## Serpinb3a – Serpin family B member 3A in Rattus norvegicus

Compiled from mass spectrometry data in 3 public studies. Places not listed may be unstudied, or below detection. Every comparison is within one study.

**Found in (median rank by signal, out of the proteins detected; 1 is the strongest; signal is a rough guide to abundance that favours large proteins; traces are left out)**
saliva  #8 of 360 (1 study)
skin  #180 of 780 (1 study)

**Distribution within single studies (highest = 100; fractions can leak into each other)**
angiotumoroids 100, microvascular fragment spheroids 3

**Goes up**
angiotumoroids of primary rat breast tumor cells co-cultured with adipose-derived microvascular fragments in low-attachment culture vs spheroids of primary rat breast tumor cells grown in low-attachment culture; angiotumoroid (tumor cells plus microvascular fragments) vs tumor cell spheroid: quantified only in Angiotumoroid (n=4)
angiotumoroids of primary rat breast tumor cells co-cultured with adipose-derived microvascular fragments in low-attachment culture vs spheroids of rat adipose-derived microvascular fragments grown in low-attachment culture; angiotumoroid (tumor cells plus microvascular fragments) vs microvascular fragment spheroid: 33× (n=4)